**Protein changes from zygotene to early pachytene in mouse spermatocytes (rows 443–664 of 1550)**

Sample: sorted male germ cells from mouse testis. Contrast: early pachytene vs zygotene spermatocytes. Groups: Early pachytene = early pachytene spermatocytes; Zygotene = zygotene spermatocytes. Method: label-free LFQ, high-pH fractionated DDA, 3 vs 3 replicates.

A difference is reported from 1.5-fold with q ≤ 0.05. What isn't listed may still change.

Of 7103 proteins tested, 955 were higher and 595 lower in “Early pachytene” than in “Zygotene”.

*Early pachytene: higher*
Gene name,Accession,Protein,Factor
Amot,Q8VHG2,Angiomotin,3×
Cchcr1,Q8K2I2,Coiled-coil alpha-helical rod protein 1,3×
Herpud1,Q9JJK5,Homocysteine-responsive endoplasmic reticulum-resident ubiquitin-like domain member 1 protein,3×
Fyttd1,Q91Z49,UAP56-interacting factor,2.9×
Tnp2,P11378,Nuclear transition protein 2,2.9×
Ift52,Q62559,Intraflagellar transport protein 52 homolog,2.9×
Aurkb,O70126,Aurora kinase B,2.9×
Psmc3ip,O35047,Homologous-pairing protein 2 homolog,2.9×
Sts,P50427,Steryl-sulfatase,2.9×
Mterf3,Q8R3J4,"Transcription termination factor 3, mitochondrial",2.9×
Brdt,Q91Y44,Bromodomain testis-specific protein,2.9×
Agrn,A2ASQ1,Agrin,2.9×
Spa17,Q62252,Sperm surface protein Sp17,2.9×
Atp11a,P98197,Phospholipid-transporting ATPase IH,2.9×
Sort1,Q6PHU5,Sortilin,2.9×
Ccdc15,Q8C9M2,Coiled-coil domain-containing protein 15,2.9×
Tmbim6,Q9D2C7,Bax inhibitor 1,2.9×
Slc9b1,Q8C0X2,Sodium/hydrogen exchanger 9B1,2.9×
rp9,P97762,Retinitis pigmentosa 9 protein homolog,2.9×
Dmac2,Q9D7K5,Distal membrane-arm assembly complex protein 2,2.9×
Dtl,Q3TLR7,Denticleless protein homolog,2.9×
Arid4a,F8VPQ2,AT-rich interactive domain-containing protein 4A,2.8×
Slc27a1,Q60714,Long-chain fatty acid transport protein 1,2.8×
Lin52,Q8CD94,Protein lin-52 homolog,2.8×
Serpina5,P70458,Plasma serine protease inhibitor,2.8×
Gpd2,Q64521,"Glycerol-3-phosphate dehydrogenase, mitochondrial",2.8×
Tpgs1,Q99MS8,Tubulin polyglutamylase complex subunit 1,2.8×
Manea,Q6NXH2,"Glycoprotein endo-alpha-1,2-mannosidase",2.8×
Timm17a,Q9Z0V8,Mitochondrial import inner membrane translocase subunit Tim17-A,2.8×
Hsd17b11,Q9EQ06,Estradiol 17-beta-dehydrogenase 11,2.8×
Ift172,Q6VH22,Intraflagellar transport protein 172 homolog,2.8×
Znf516,Q7TSH3,Zinc finger protein 516,2.8×
Eif4a2,P10630,Eukaryotic initiation factor 4A-II,2.8×
Ly6k,Q9CWP4,Lymphocyte antigen 6K,2.8×
Q8R3Y5,Q8R3Y5,Uncharacterized protein C19orf47 homolog,2.7×
Acsl6,Q91WC3,Long-chain-fatty-acid--CoA ligase 6,2.7×
Acap2,Q6ZQK5,"Arf-GAP with coiled-coil, ANK repeat and PH domain-containing protein 2",2.7×
Cul7,Q8VE73,Cullin-7,2.7×
Ropn1l,Q9EQ00,Ropporin-1-like protein,2.7×
Orc2,Q60862,Origin recognition complex subunit 2,2.7×
Tctn2,Q2MV57,Tectonic-2,2.7×
Ankmy1,Q8C0W1,Ankyrin repeat and MYND domain-containing protein 1,2.7×
Tesmin,Q9WTJ6,Tesmin,2.7×
Nck2,O55033,Cytoplasmic protein NCK2,2.7×
Itgb5,O70309,Integrin beta-5,2.7×
Glb1l3,A2RSQ1,Beta-galactosidase-1-like protein 3,2.7×
Ttc21b,Q0HA38,Tetratricopeptide repeat protein 21B,2.7×
Sprtn,G3X912,DNA-dependent metalloprotease SPRTN,2.7×
Sugp2,Q8CH09,SURP and G-patch domain-containing protein 2,2.7×
Spty2d1,Q68FG3,Protein SPT2 homolog,2.7×
Rsbn1,Q80T69,Lysine-specific demethylase 9,2.7×
Ggh,Q9Z0L8,Gamma-glutamyl hydrolase,2.7×
Ccdc66,Q6NS45,Coiled-coil domain-containing protein 66,2.7×
Nrk,Q9R0G8,Nik-related protein kinase,2.6×
Mrtfa,Q8K4J6,Myocardin-related transcription factor A,2.6×
Acrbp,Q3V140,Acrosin-binding protein,2.6×
Ndst2,P52850,Bifunctional heparan sulfate N-deacetylase/N-sulfotransferase 2,2.6×
Spata20,Q80YT5,Spermatogenesis-associated protein 20,2.6×
Nphp1,Q9QY53,Nephrocystin-1,2.6×
Clgn,P52194,Calmegin,2.6×
Cdk1,P11440,Cyclin-dependent kinase 1,2.6×
Nectin2,P32507,Nectin-2,2.6×
Tmem247,Q497K7,Transmembrane protein 247,2.6×
Rcor1,Q8CFE3,REST corepressor 1,2.6×
Pdhb,Q9D051,"Pyruvate dehydrogenase E1 component subunit beta, mitochondrial",2.6×
Setd2,E9Q5F9,Histone-lysine N-methyltransferase SETD2,2.6×
Rad23a,P54726,UV excision repair protein RAD23 homolog A,2.6×
Aurka,P97477,Aurora kinase A,2.6×
Gpr108,Q91WD0,Protein GPR108,2.6×
Rab2b,P59279,Ras-related protein Rab-2B,2.6×
mt-Co3/Cerk,P00416,Cytochrome c oxidase subunit 3,2.6×
Kif20b,Q80WE4,Kinesin-like protein KIF20B,2.6×
Rbm44,Q3V089,RNA-binding protein 44,2.6×
Dcaf15,Q6PFH3,DDB1- and CUL4-associated factor 15,2.6×
Sgo2a,Q7TSY8,Shugoshin 2A,2.6×
Blvrb,Q923D2,Flavin reductase (NADPH),2.6×
Kdm5b,Q80Y84,Lysine-specific demethylase 5B,2.6×
Ktn1,Q61595,Kinectin,2.5×
Smim8,Q9CQQ0,Small integral membrane protein 8,2.5×
Dis3l,Q8C0S1,DIS3-like exonuclease 1,2.5×
Lrrc46,Q9DAP0,Leucine-rich repeat-containing protein 46,2.5×
Cep20,Q9CZS3,Centrosomal protein 20,2.5×
Erbb4,Q61527,Receptor tyrosine-protein kinase erbB-4,2.5×
Zmynd11,Q8R5C8,Zinc finger MYND domain-containing protein 11,2.5×
Mnd1,Q8K396,Meiotic nuclear division protein 1 homolog,2.5×
Ccdc97,Q9DBT3,Coiled-coil domain-containing protein 97,2.5×
Mov10l1,Q99MV5,RNA helicase Mov10l1,2.5×
Cpeb2,Q812E0,Cytoplasmic polyadenylation element-binding protein 2,2.5×
Bag3,Q9JLV1,BAG family molecular chaperone regulator 3,2.5×
Crppa,Q5RJG7,D-ribitol-5-phosphate cytidylyltransferase,2.5×
Col1a1,P11087,Collagen alpha-1(I) chain,2.5×
Cwf19l2,Q8BG79,CWF19-like protein 2,2.5×
Stk3,Q9JI10,Serine/threonine-protein kinase 3,2.5×
Sdcbp2,Q99JZ0,Syntenin-2,2.5×
Armt1,A6H630,Damage-control phosphatase ARMT1,2.5×
Msl1,Q6PDM1,Male-specific lethal 1 homolog,2.5×
Rexo1,Q7TT28,RNA exonuclease 1 homolog,2.5×
Spint1,Q9R097,Kunitz-type protease inhibitor 1,2.5×
Spata6,Q3U6K5,Spermatogenesis-associated protein 6,2.4×
Ptprs,B0V2N1,Receptor-type tyrosine-protein phosphatase S,2.4×
Tmem230,Q8CIB6,Transmembrane protein 230,2.4×
Mvb12a,Q78HU3,Multivesicular body subunit 12A,2.4×
Dcaf8,Q8N7N5,DDB1- and CUL4-associated factor 8,2.4×
Spink2,Q8BMY7,Serine protease inhibitor Kazal-type 2,2.4×
Psme3ip1,Q91WE2,PSME3-interacting protein,2.4×
Znf541,Q0GGX2,Zinc finger protein 541,2.4×
Ogfr,Q99PG2,Opioid growth factor receptor,2.4×
Rad54b,Q6PFE3,DNA repair and recombination protein RAD54B,2.4×
Ankrd13a,Q80UP5,Ankyrin repeat domain-containing protein 13A,2.4×
Tbl1xr1,Q8BHJ5,F-box-like/WD repeat-containing protein TBL1XR1,2.4×
Stk33,Q924X7,Serine/threonine-protein kinase 33,2.4×

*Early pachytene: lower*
Gene,Protein id,Protein name,Factor
Pbx3,O35317,Pre-B-cell leukemia transcription factor 3,2.2×
Tnrc6b,Q8BKI2,Trinucleotide repeat-containing gene 6B protein,2.2×
Cd63,P41731,CD63 antigen,2.2×
Pla2g7,Q60963,Platelet-activating factor acetylhydrolase,2.2×
Grn,P28798,Progranulin,2.2×
Mcmbp,Q8R3C0,Mini-chromosome maintenance complex-binding protein,2.2×
Mcm8,Q9CWV1,DNA helicase MCM8,2.2×
Tpm1,P58771,Tropomyosin alpha-1 chain,2.2×
Fundc2,Q9D6K8,FUN14 domain-containing protein 2,2.2×
Taf4b,G5E8Z2,Transcription initiation factor TFIID subunit 4B,2.2×
Fam3c,Q91VU0,Protein FAM3C,2.2×
Abhd5,Q9DBL9,1-acylglycerol-3-phosphate O-acyltransferase ABHD5,2.2×
Ckap2l,Q7TS74,Cytoskeleton-associated protein 2-like,2.2×
Lamtor2,Q9JHS3,Ragulator complex protein LAMTOR2,2.2×
Trp53i11,Q4QQM4,Tumor protein p53-inducible protein 11,2.1×
Rnf216,P58283,E3 ubiquitin-protein ligase RNF216,2.1×
Timm8a1,Q9WVA2,Mitochondrial import inner membrane translocase subunit Tim8 A,2.1×
Zyg11a,A2BFL2,Protein zyg-11 homolog A,2.1×
Rbm34,Q8C5L7,RNA-binding protein 34,2.1×
Magi1,Q6RHR9,"Membrane-associated guanylate kinase, WW and PDZ domain-containing protein 1",2.1×
Capn1,O35350,Calpain-1 catalytic subunit,2.1×
Otud7b,B2RUR8,OTU domain-containing protein 7B,2.1×
Ugt8,Q64676,2-hydroxyacylsphingosine 1-beta-galactosyltransferase,2.1×
H1-9,Q9QYL0,Histone H1.9,2.1×
Oip5,A2AQ14,Protein Mis18-beta,2.1×
Prim2,P33610,DNA primase large subunit,2.1×
Pgap1,Q3UUQ7,GPI inositol-deacylase,2.1×
Sufu,Q9Z0P7,Suppressor of fused homolog,2.1×
Rchy1,Q9CR50,RING finger and CHY zinc finger domain-containing protein 1,2.1×
Cpt1a,P97742,"Carnitine O-palmitoyltransferase 1, liver isoform",2.1×
Bub1,O08901,Mitotic checkpoint serine/threonine-protein kinase BUB1,2.1×
Ormdl2,Q9CQZ0,ORM1-like protein 2,2.1×
Cbx2,P30658,Chromobox protein homolog 2,2.1×
Fam204a,Q8C6C7,Protein FAM204A,2.1×
Ulk3,Q3U3Q1,Serine/threonine-protein kinase ULK3,2.1×
Cyp20a1,Q8BKE6,Cytochrome P450 20A1,2.1×
Clcn5,Q9WVD4,H(+)/Cl(-) exchange transporter 5,2×
Rnf121,Q8R1Z9,E3 ubiquitin ligase Rnf121,2×
Tinf2,Q9QXG9,TERF1-interacting nuclear factor 2,2×
Vmp1,Q99KU0,Vacuole membrane protein 1,2×
Stx4,P70452,Syntaxin-4,2×
Plcb3,P51432,"1-phosphatidylinositol 4,5-bisphosphate phosphodiesterase beta-3",2×
Acsl4,Q9QUJ7,Long-chain-fatty-acid--CoA ligase 4,2×
H3-3a/H3-5,P84244,Histone H3.3,2×
Dsp,E9Q557,Desmoplakin,2×
Wwp1,Q8BZZ3,NEDD4-like E3 ubiquitin-protein ligase WWP1,2×
Riok2,Q9CQS5,Serine/threonine-protein kinase RIO2,2×
Prkd3,Q8K1Y2,Serine/threonine-protein kinase D3,2×
Spdl1,Q923A2,Protein Spindly,2×
Flot1,O08917,Flotillin-1,2×
Camkmt,Q3U2J5,Calmodulin-lysine N-methyltransferase,2×
Txndc11,Q8K2W3,Thioredoxin domain-containing protein 11,2×
Zglp1,Q1WG82,GATA-type zinc finger protein 1,2×
Fbxo21,Q8VDH1,F-box only protein 21,2×
Rad51ap1,Q8C551,RAD51-associated protein 1,2×
Fastkd1,Q6DI86,"FAST kinase domain-containing protein 1, mitochondrial",2×
Tpm3,P21107,Tropomyosin alpha-3 chain,2×
Shoc1,A2ALV5,Protein shortage in chiasmata 1 ortholog,2×
Ctnnbip1,Q9JJN6,Beta-catenin-interacting protein 1,2×
Lima1,Q9ERG0,LIM domain and actin-binding protein 1,2×
Tle4,Q62441,Transducin-like enhancer protein 4,2×
Afg2a,Q3UMC0,ATPase family gene 2 protein homolog A,2×
Fastk,Q9JIX9,Fas-activated serine/threonine kinase,2×
Smyd3,Q9CWR2,Histone-lysine N-methyltransferase SMYD3,2×
Nol10,Q5RJG1,Nucleolar protein 10,2×
Tanc2,A2A690,Protein TANC2,2×
Orc6,Q9WUJ8,Origin recognition complex subunit 6,2×
Upp1,P52624,Uridine phosphorylase 1,2×
Hps3,Q91VB4,BLOC-2 complex member HPS3,1.9×
Igf1r,Q60751,Insulin-like growth factor 1 receptor,1.9×
Mx1,P09922,Interferon-induced GTP-binding protein Mx1,1.9×
Magi3,Q9EQJ9,"Membrane-associated guanylate kinase, WW and PDZ domain-containing protein 3",1.9×
Gnai1,B2RSH2,Guanine nucleotide-binding protein G(i) subunit alpha-1,1.9×
Stat5b,P42232,Signal transducer and activator of transcription 5B,1.9×
Asap2,Q7SIG6,"Arf-GAP with SH3 domain, ANK repeat and PH domain-containing protein 2",1.9×
Cyth3,O08967,Cytohesin-3,1.9×
Grk5,Q8VEB1,G protein-coupled receptor kinase 5,1.9×
Rad21l1,A2AU37,Double-strand-break repair protein rad21-like protein 1,1.9×
Ccdc137,Q8R0K4,Coiled-coil domain-containing protein 137,1.9×
Atm,Q62388,Serine-protein kinase ATM,1.9×
Ska1,Q9CPV1,SKA complex subunit 1,1.9×
RO60,O08848,RNA-binding protein Ro60,1.9×
Ppp3cc,P48455,Serine/threonine-protein phosphatase 2B catalytic subunit gamma isoform,1.9×
Sfr1,Q8BP27,Swi5-dependent recombination DNA repair protein 1 homolog,1.9×
Plcl2,Q8K394,Inactive phospholipase C-like protein 2,1.9×
Fabp5,Q05816,Fatty acid-binding protein 5,1.9×
Ubp1,Q811S7,Upstream-binding protein 1,1.9×
Tex11,Q14AT2,Testis-expressed protein 11,1.9×
Nkrf,Q8BY02,NF-kappa-B-repressing factor,1.9×
Vps8,Q0P5W1,Vacuolar protein sorting-associated protein 8 homolog,1.9×
Gpsm2,Q8VDU0,G-protein-signaling modulator 2,1.9×
Rab3d,P35276,Ras-related protein Rab-3D,1.9×
Zkscan3,Q91VW9,Zinc finger protein with KRAB and SCAN domains 3,1.9×
Pvalb,P32848,Parvalbumin alpha,1.9×
Fam135a,Q6NS59,Protein FAM135A,1.9×
Pdlim5,Q8CI51,PDZ and LIM domain protein 5,1.9×
Rb1,P13405,Retinoblastoma-associated protein,1.9×
Fyn,P39688,Tyrosine-protein kinase Fyn,1.9×
Ppp3ca,P63328,Protein phosphatase 3 catalytic subunit alpha,1.9×
Lsm5,P62322,U6 snRNA-associated Sm-like protein LSm5,1.9×
Rad51,Q08297,DNA repair protein RAD51 homolog 1,1.9×
Prss37,Q9DAA4,Probable inactive serine protease 37,1.9×
Cpne2,P59108,Copine-2,1.9×
Zfyve19,Q9DAZ9,Abscission/NoCut checkpoint regulator,1.9×
Cspg4,Q8VHY0,Chondroitin sulfate proteoglycan 4,1.9×
Dusp12,Q9D0T2,Dual specificity protein phosphatase 12,1.9×
Dhcr24,Q8VCH6,Delta(24)-sterol reductase,1.9×
Atp2b4,Q6Q477,Plasma membrane calcium-transporting ATPase 4,1.8×
Lrch2,Q3UMG5,Leucine-rich repeat and calponin homology domain-containing protein 2,1.8×
Slc25a42,Q8R0Y8,Mitochondrial coenzyme A transporter SLC25A42,1.8×
Sar1a,P36536,Small COPII coat GTPase SAR1A,1.8×